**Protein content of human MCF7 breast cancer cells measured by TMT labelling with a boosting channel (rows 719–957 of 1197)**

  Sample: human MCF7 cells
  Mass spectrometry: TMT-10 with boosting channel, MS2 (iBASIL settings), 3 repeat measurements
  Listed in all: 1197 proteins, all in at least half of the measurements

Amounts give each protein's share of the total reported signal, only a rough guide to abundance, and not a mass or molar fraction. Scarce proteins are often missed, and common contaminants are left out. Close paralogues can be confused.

719. ANP32B Acidic leucine-rich nuclear phosphoprotein 32 family member B [Q92688] — 330 ppm
720. DLD Dihydrolipoyl dehydrogenase, mitochondrial [P09622] — 330 ppm
721. FSCN1 Fascin [Q16658] — 330 ppm
722. LPCAT1 Lysophosphatidylcholine acyltransferase 1 [Q8NF37] — 330 ppm
723. TOMM5 Mitochondrial import receptor subunit TOM5 homolog [Q8N4H5] — 330 ppm
724. DNPEP Aspartyl aminopeptidase [Q9ULA0] — 330 ppm
725. NAPA Alpha-soluble NSF attachment protein [P54920] — 330 ppm
726. CYC1 Cytochrome c1, heme protein, mitochondrial [P08574] — 330 ppm
727. TMED2 Transmembrane emp24 domain-containing protein 2 [Q15363] — 330 ppm
728. GNAS Guanine nucleotide-binding protein G(s) subunit alpha isoforms short [P63092] — 320 ppm
729. TMED7 Transmembrane emp24 domain-containing protein 7 [Q9Y3B3] — 320 ppm
730. NUDT5 ADP-sugar pyrophosphatase [Q9UKK9] — 320 ppm
731. CCAR2 Cell cycle and apoptosis regulator protein 2 [Q8N163] — 320 ppm
732. SAFB/SAFB2 Scaffold attachment factor B1 [Q15424] — 320 ppm
733. ARCN1 Coatomer subunit delta [P48444] — 320 ppm
734. PRPS2/PRPS1 Ribose-phosphate pyrophosphokinase 2 [P11908] — 320 ppm
735. SCAMP3 Secretory carrier-associated membrane protein 3 [O14828] — 320 ppm
736. LARP1 La-related protein 1 [Q6PKG0] — 320 ppm
737. L1RE1 LINE-1 retrotransposable element ORF1 protein [Q9UN81] — 320 ppm
738. UPF1 Regulator of nonsense transcripts 1 [Q92900] — 320 ppm
739. PRRC1 Protein PRRC1 [Q96M27] — 310 ppm
740. RPL37 Large ribosomal subunit protein eL37 [P61927] — 310 ppm
741. SBDS Ribosome maturation protein SBDS [Q9Y3A5] — 310 ppm
742. IDH3A Isocitrate dehydrogenase [NAD] subunit alpha, mitochondrial [P50213] — 310 ppm
743. HNRNPUL1 Heterogeneous nuclear ribonucleoprotein U-like protein 1 [Q9BUJ2] — 310 ppm
744. SUMO1 Small ubiquitin-related modifier 1 [P63165] — 310 ppm
745. SERF2 Small EDRK-rich factor 2 [P84101] — 310 ppm
746. MTDH Protein LYRIC [Q86UE4] — 310 ppm
747. CKAP4 Cytoskeleton-associated protein 4 [Q07065] — 310 ppm
748. PDXK Pyridoxal kinase [O00764] — 310 ppm
749. CRABP1 Cellular retinoic acid-binding protein 1 [P29762] — 310 ppm
750. RAB3D/RAB3A Ras-related protein Rab-3D [O95716] — 310 ppm
751. SEC13 Protein SEC13 homolog [P55735] — 310 ppm
752. STX16 Syntaxin-16 [O14662] — 300 ppm
753. GALK1 Galactokinase [P51570] — 300 ppm
754. GAR1 H/ACA ribonucleoprotein complex subunit 1 [Q9NY12] — 300 ppm
755. IDH3B Isocitrate dehydrogenase [NAD] subunit beta, mitochondrial [O43837] — 300 ppm
756. UBE2M NEDD8-conjugating enzyme Ubc12 [P61081] — 300 ppm
757. PTMA Prothymosin alpha [P06454] — 300 ppm
758. SNRPF Small nuclear ribonucleoprotein F [P62306] — 290 ppm
759. ATXN2L Ataxin-2-like protein [Q8WWM7] — 290 ppm
760. BASP1 Brain acid soluble protein 1 [P80723] — 290 ppm
761. RPA1 Replication protein A 70 kDa DNA-binding subunit [P27694] — 290 ppm
762. LUC7L2 Putative RNA-binding protein Luc7-like 2 [Q9Y383] — 290 ppm
763. HSP90AB2P Putative heat shock protein HSP 90-beta 2 [Q58FF8] — 290 ppm
764. NSDHL Sterol-4-alpha-carboxylate 3-dehydrogenase, decarboxylating [Q15738] — 290 ppm
765. PSMA2 Proteasome subunit alpha type-2 [P25787] — 290 ppm
766. RPS20 Small ribosomal subunit protein uS10 [P60866] — 290 ppm
767. STAT1 Signal transducer and activator of transcription 1-alpha/beta [P42224] — 290 ppm
768. USP7 Ubiquitin carboxyl-terminal hydrolase 7 [Q93009] — 290 ppm
769. THUMPD1 THUMP domain-containing protein 1 [Q9NXG2] — 290 ppm
770. GNB1 Guanine nucleotide-binding protein G(I)/G(S)/G(T) subunit beta-1 [P62873] — 290 ppm
771. HEXB Beta-hexosaminidase subunit beta [P07686] — 290 ppm
772. DYNLL2 Dynein light chain 2, cytoplasmic [Q96FJ2] — 290 ppm
773. HINT1 Adenosine 5'-monophosphoramidase HINT1 [P49773] — 290 ppm
774. REEP5 Receptor expression-enhancing protein 5 [Q00765] — 280 ppm
775. RBM3 RNA-binding protein 3 [P98179] — 280 ppm
776. CDV3 Protein CDV3 homolog [Q9UKY7] — 280 ppm
777. PMM2 Phosphomannomutase 2 [O15305] — 280 ppm
778. TOMM40 Mitochondrial import receptor subunit TOM40 homolog [O96008] — 280 ppm
779. LLGL2 LLGL scribble cell polarity complex component 2 [Q6P1M3] — 280 ppm
780. EIF6 Eukaryotic translation initiation factor 6 [P56537] — 280 ppm
781. GNG5 Guanine nucleotide-binding protein G(I)/G(S)/G(O) subunit gamma-5 [P63218] — 280 ppm
782. RPL38 Large ribosomal subunit protein eL38 [P63173] — 280 ppm
783. FABP5 Fatty acid-binding protein 5 [Q01469] — 280 ppm
784. ARPC5L Actin-related protein 2/3 complex subunit 5-like protein [Q9BPX5] — 280 ppm
785. MLEC Malectin [Q14165] — 280 ppm
786. CLTA Clathrin light chain A [P09496] — 280 ppm
787. PRDX4 Peroxiredoxin-4 [Q13162] — 280 ppm
788. PRPF6 Pre-mRNA-processing factor 6 [O94906] — 280 ppm
789. RBM25 RNA-binding protein 25 [P49756] — 280 ppm
790. EFTUD2 116 kDa U5 small nuclear ribonucleoprotein component [Q15029] — 280 ppm
791. SPTLC1 Serine palmitoyltransferase 1 [O15269] — 280 ppm
792. SLC25A10 Mitochondrial dicarboxylate carrier [Q9UBX3] — 270 ppm
793. SGPL1 Sphingosine-1-phosphate lyase 1 [O95470] — 270 ppm
794. RTCB RNA-splicing ligase RtcB homolog [Q9Y3I0] — 270 ppm
795. APRT Adenine phosphoribosyltransferase [P07741] — 270 ppm
796. COX6B1 Cytochrome c oxidase subunit 6B1 [P14854] — 270 ppm
797. BTF3 Transcription factor BTF3 [P20290] — 270 ppm
798. ATP5ME ATP synthase F(0) complex subunit e, mitochondrial [P56385] — 270 ppm
799. ATP2A3 Sarcoplasmic/endoplasmic reticulum calcium ATPase 3 [Q93084] — 270 ppm
800. EIF4G2 Eukaryotic translation initiation factor 4 gamma 2 [P78344] — 270 ppm
801. COPZ1 Coatomer subunit zeta-1 [P61923] — 270 ppm
802. SH3GLB2 Endophilin-B2 [Q9NR46] — 270 ppm
803. SHTN1 Shootin-1 [A0MZ66] — 270 ppm
804. LAMP1 Lysosome-associated membrane glycoprotein 1 [P11279] — 270 ppm
805. NUCB1 Nucleobindin-1 [Q02818] — 260 ppm
806. RPS17 Small ribosomal subunit protein eS17 [P08708] — 260 ppm
807. UQCR10 Cytochrome b-c1 complex subunit 9 [Q9UDW1] — 260 ppm
808. SMU1 WD40 repeat-containing protein SMU1 [Q2TAY7] — 260 ppm
809. NAP1L1 Nucleosome assembly protein 1-like 1 [P55209] — 260 ppm
810. PDCD6 Programmed cell death protein 6 [O75340] — 260 ppm
811. CELF1 CUGBP Elav-like family member 1 [Q92879] — 260 ppm
812. GYG1 Glycogenin-1 [P46976] — 260 ppm
813. EIF5 Eukaryotic translation initiation factor 5 [P55010] — 260 ppm
814. EPHX1 Epoxide hydrolase 1 [P07099] — 260 ppm
815. RBM39 RNA-binding protein 39 [Q14498] — 260 ppm
816. OGDH/OGDHL 2-oxoglutarate dehydrogenase complex component E1 [Q02218] — 260 ppm
817. BDH1 D-beta-hydroxybutyrate dehydrogenase, mitochondrial [Q02338] — 260 ppm
818. SARS1 Serine--tRNA ligase, cytoplasmic [P49591] — 260 ppm
819. ABCF1 ATP-binding cassette sub-family F member 1 [Q8NE71] — 260 ppm
820. LSM8 U6 snRNA-associated Sm-like protein LSm8 [O95777] — 260 ppm
821. LSM3 U6 snRNA-associated Sm-like protein LSm3 [P62310] — 260 ppm
822. RUVBL2 RuvB-like 2 [Q9Y230] — 250 ppm
823. LARS1 Leucine--tRNA ligase, cytoplasmic [Q9P2J5] — 250 ppm
824. CRIP2 Cysteine-rich protein 2 [P52943] — 250 ppm
825. RPS28 Small ribosomal subunit protein eS28 [P62857] — 250 ppm
826. MAT2A S-adenosylmethionine synthase isoform type-2 [P31153] — 250 ppm
827. NUDCD1 NudC domain-containing protein 1 [Q96RS6] — 250 ppm
828. MAGOH/MAGOHB Protein mago nashi homolog [P61326] — 250 ppm
829. ESD S-formylglutathione hydrolase [P10768] — 250 ppm
830. PTRH2 Peptidyl-tRNA hydrolase 2, mitochondrial [Q9Y3E5] — 250 ppm
831. ARMT1 Damage-control phosphatase ARMT1 [Q9H993] — 250 ppm
832. AKR1A1 Aldo-keto reductase family 1 member A1 [P14550] — 250 ppm
833. CAD Multifunctional protein CAD [P27708] — 250 ppm
834. PRPF3 U4/U6 small nuclear ribonucleoprotein Prp3 [O43395] — 250 ppm
835. UBE2V2 Ubiquitin-conjugating enzyme E2 variant 2 [Q15819] — 250 ppm
836. RPS21 Small ribosomal subunit protein eS21 [P63220] — 250 ppm
837. SPR Sepiapterin reductase [P35270] — 250 ppm
838. LRPAP1 Alpha-2-macroglobulin receptor-associated protein [P30533] — 250 ppm
839. ALDOC Fructose-bisphosphate aldolase C [P09972] — 250 ppm
840. H2BC26 Histone H2B type 3-B [Q8N257] — 250 ppm
841. FAF2 FAS-associated factor 2 [Q96CS3] — 240 ppm
842. SF1 Splicing factor 1 [Q15637] — 240 ppm
843. EIF3D Eukaryotic translation initiation factor 3 subunit D [O15371] — 240 ppm
844. SNUT2_HUMAN U4/U6.U5 tri-snRNP-associated protein 2 — 240 ppm
845. TNPO1/TNPO2 Transportin-1 [Q92973] — 240 ppm
846. TIMM9 Mitochondrial import inner membrane translocase subunit Tim9 [Q9Y5J7] — 240 ppm
847. PAFAH1B3 Platelet-activating factor acetylhydrolase IB subunit alpha1 [Q15102] — 240 ppm
848. SRSF2 Serine/arginine-rich splicing factor 2 [Q01130] — 240 ppm
849. SMS Spermine synthase [P52788] — 240 ppm
850. TRIM25 E3 ubiquitin/ISG15 ligase TRIM25 [Q14258] — 240 ppm
851. DDX23 Probable ATP-dependent RNA helicase DDX23 [Q9BUQ8] — 240 ppm
852. MBOAT7 Membrane-bound acylglycerophosphatidylinositol O-acyltransferase MBOAT7 [Q96N66] — 240 ppm
853. VPS4A/VPS4B/FIGNL1 Vacuolar protein sorting-associated protein 4A [Q9UN37] — 240 ppm
854. SSR4 Translocon-associated protein subunit delta [P51571] — 240 ppm
855. DDX24 ATP-dependent RNA helicase DDX24 [Q9GZR7] — 240 ppm
856. NEDD8 Ubiquitin-like protein NEDD8 [Q15843] — 240 ppm
857. ATP5IF1 ATPase inhibitor, mitochondrial [Q9UII2] — 240 ppm
858. SAP18 Histone deacetylase complex subunit SAP18 [O00422] — 230 ppm
859. UBE2I SUMO-conjugating enzyme UBC9 [P63279] — 230 ppm
860. PDS5B Sister chromatid cohesion protein PDS5 homolog B [Q9NTI5] — 230 ppm
861. PHPT1 14 kDa phosphohistidine phosphatase [Q9NRX4] — 230 ppm
862. CHCHD3 MICOS complex subunit MIC19 [Q9NX63] — 230 ppm
863. UK114_HUMAN Ribonuclease UK114 — 230 ppm
864. C11orf98 Uncharacterized protein C11orf98 [E9PRG8] — 230 ppm
865. PPP3CA/PPP3CC/PPP3CB Protein phosphatase 3 catalytic subunit alpha [Q08209] — 230 ppm
866. SMARCA4/SMARCA2 SWI/SNF-related matrix-associated actin-dependent regulator of chromatin subfamily A member 4 [P51532] — 220 ppm
867. GMPR2 GMP reductase 2 [Q9P2T1] — 220 ppm
868. PSMB1 Proteasome subunit beta type-1 [P20618] — 220 ppm
869. MAP4 Microtubule-associated protein 4 [P27816] — 220 ppm
870. IARS2 Isoleucine--tRNA ligase, mitochondrial [Q9NSE4] — 220 ppm
871. IPO4 Importin-4 [Q8TEX9] — 220 ppm
872. RAB35 Ras-related protein Rab-35 [Q15286] — 220 ppm
873. ALG5 Dolichyl-phosphate beta-glucosyltransferase [Q9Y673] — 220 ppm
874. EIF4E Eukaryotic translation initiation factor 4E [P06730] — 220 ppm
875. AP2M1 AP-2 complex subunit mu [Q96CW1] — 210 ppm
876. ZSWIM3 Zinc finger SWIM domain-containing protein 3 [Q96MP5] — 210 ppm
877. TOR1AIP1 Torsin-1A-interacting protein 1 [Q5JTV8] — 210 ppm
878. BOP1 Ribosome biogenesis protein BOP1 [Q14137] — 210 ppm
879. XPOT Exportin-T [O43592] — 210 ppm
880. RAP1B/RAP1A/RAP1BL Ras-related protein Rap-1b [P61224] — 210 ppm
881. PDHA1 Pyruvate dehydrogenase E1 component subunit alpha, somatic form, mitochondrial [P08559] — 210 ppm
882. DNPH1 5-hydroxymethyl-dUMP N-hydrolase [O43598] — 210 ppm
883. ACIN1 Apoptotic chromatin condensation inducer in the nucleus [Q9UKV3] — 210 ppm
884. COX6C Cytochrome c oxidase subunit 6C [P09669] — 200 ppm
885. NUTF2 Nuclear transport factor 2 [P61970] — 200 ppm
886. SNX2 Sorting nexin-2 [O60749] — 200 ppm
887. RBM8A RNA-binding protein 8A [Q9Y5S9] — 200 ppm
888. ENY2 Transcription and mRNA export factor ENY2 [Q9NPA8] — 200 ppm
889. ATP5MJ ATP synthase F(0) complex subunit j, mitochondrial [P56378] — 200 ppm
890. DDX1 ATP-dependent RNA helicase DDX1 [Q92499] — 200 ppm
891. THEM6 Protein THEM6 [Q8WUY1] — 200 ppm
892. BAG6 Large proline-rich protein BAG6 [P46379] — 200 ppm
893. RNPEP Aminopeptidase B [Q9H4A4] — 200 ppm
894. HPRT1 Hypoxanthine-guanine phosphoribosyltransferase [P00492] — 200 ppm
895. PCMT1 Protein-L-isoaspartate(D-aspartate) O-methyltransferase [P22061] — 200 ppm
896. GRB2 Growth factor receptor-bound protein 2 [P62993] — 200 ppm
897. UGGT1 UDP-glucose:glycoprotein glucosyltransferase 1 [Q9NYU2] — 200 ppm
898. CBX1 Chromobox protein homolog 1 [P83916] — 200 ppm
899. SELENBP1 Methanethiol oxidase [Q13228] — 190 ppm
900. XPO1 Exportin-1 [O14980] — 190 ppm
901. DERL1 Derlin-1 [Q9BUN8] — 190 ppm
902. BZW1_HUMAN Basic leucine zipper and W2 domain-containing protein 1 — 190 ppm
903. SMC3 Structural maintenance of chromosomes protein 3 [Q9UQE7] — 190 ppm
904. GRPEL1 GrpE protein homolog 1, mitochondrial [Q9HAV7] — 190 ppm
905. DCXR L-xylulose reductase [Q7Z4W1] — 190 ppm
906. HACD3 Very-long-chain (3R)-3-hydroxyacyl-CoA dehydratase 3 [Q9P035] — 190 ppm
907. DBNL Drebrin-like protein [Q9UJU6] — 190 ppm
908. TUBB8 Tubulin beta-8 chain [Q3ZCM7] — 190 ppm
909. KYNU Kynureninase [Q16719] — 190 ppm
910. ARPC2 Actin-related protein 2/3 complex subunit 2 [O15144] — 190 ppm
911. VPS26A Vacuolar protein sorting-associated protein 26A [O75436] — 190 ppm
912. GAA Lysosomal alpha-glucosidase [P10253] — 190 ppm
913. TFG Protein TFG [Q92734] — 190 ppm
914. ADRM1 Proteasomal ubiquitin receptor ADRM1 [Q16186] — 190 ppm
915. ISG15 Ubiquitin-like protein ISG15 [P05161] — 190 ppm
916. KPNA6/KPNA1 Importin subunit alpha-7 [O60684] — 190 ppm
917. EMD Emerin [P50402] — 180 ppm
918. FDPS Farnesyl pyrophosphate synthase [P14324] — 180 ppm
919. CTPS1 CTP synthase 1 [P17812] — 180 ppm
920. HMGA1 High mobility group protein HMG-I/HMG-Y [P17096] — 180 ppm
921. EDF1 Endothelial differentiation-related factor 1 [O60869] — 180 ppm
922. STT3A Dolichyl-diphosphooligosaccharide--protein glycosyltransferase subunit STT3A [P46977] — 180 ppm
923. CTSB Cathepsin B [P07858] — 180 ppm
924. MT-CO2 Cytochrome c oxidase subunit 2 [P00403] — 180 ppm
925. SEC23B/SEC23A Protein transport protein Sec23B [Q15437] — 180 ppm
926. ABHD11 sn-1-specific diacylglycerol lipase ABHD11 [Q8NFV4] — 180 ppm
927. PGM3 Phosphoacetylglucosamine mutase [O95394] — 180 ppm
928. PSMB4 Proteasome subunit beta type-4 [P28070] — 180 ppm
929. PDAP1 28 kDa heat- and acid-stable phosphoprotein [Q13442] — 180 ppm
930. SLC7A5/SLC7A7/SLC7A6 Large neutral amino acids transporter small subunit 1 [Q01650] — 180 ppm
931. DPM3 Dolichol-phosphate mannosyltransferase subunit 3 [Q9P2X0] — 180 ppm
932. ABCE1 ATP-binding cassette sub-family E member 1 [P61221] — 170 ppm
933. FKBP3 Peptidyl-prolyl cis-trans isomerase FKBP3 [Q00688] — 170 ppm
934. ABAT 4-aminobutyrate aminotransferase, mitochondrial [P80404] — 170 ppm
935. TPP1 Tripeptidyl-peptidase 1 [O14773] — 170 ppm
936. EMC7 Endoplasmic reticulum membrane protein complex subunit 7 [Q9NPA0] — 170 ppm
937. SAR1A/SAR1B Small COPII coat GTPase SAR1A [Q9NR31] — 170 ppm
938. MKI67 Proliferation marker protein Ki-67 [P46013] — 170 ppm
939. RAB21 Ras-related protein Rab-21 [Q9UL25] — 170 ppm
940. CNDP2 Cytosolic non-specific dipeptidase [Q96KP4] — 170 ppm
941. CORO1A Coronin-1A [P31146] — 170 ppm
942. ARF4 ADP-ribosylation factor 4 [P18085] — 170 ppm
943. ZNF761/ZNF702P/ZNF525/… Zinc finger protein 761 [Q86XN6] — 170 ppm
944. SUB1 Activated RNA polymerase II transcriptional coactivator p15 [P53999] — 170 ppm
945. BZW2 eIF5-mimic protein 1 [Q9Y6E2] — 170 ppm
946. PGP Glycerol-3-phosphate phosphatase [A6NDG6] — 170 ppm
947. DRG1 Developmentally-regulated GTP-binding protein 1 [Q9Y295] — 170 ppm
948. TMEM205 Transmembrane protein 205 [Q6UW68] — 160 ppm
949. ERLIN2/ERLIN1 Erlin-2 [O94905] — 160 ppm
950. UBE2K Ubiquitin-conjugating enzyme E2 K [P61086] — 160 ppm
951. STRAP Serine-threonine kinase receptor-associated protein [Q9Y3F4] — 160 ppm
952. PFDN4 Prefoldin subunit 4 [Q9NQP4] — 160 ppm
953. CNBP CCHC-type zinc finger nucleic acid binding protein [P62633] — 160 ppm
954. NDUFA8 NADH dehydrogenase [ubiquinone] 1 alpha subcomplex subunit 8 [P51970] — 160 ppm
955. SEPTIN7 Septin-7 [Q16181] — 160 ppm
956. ATL3 Atlastin-3 [Q6DD88] — 160 ppm
957. PAPSS1 Bifunctional 3'-phosphoadenosine 5'-phosphosulfate synthase 1 [O43252] — 160 ppm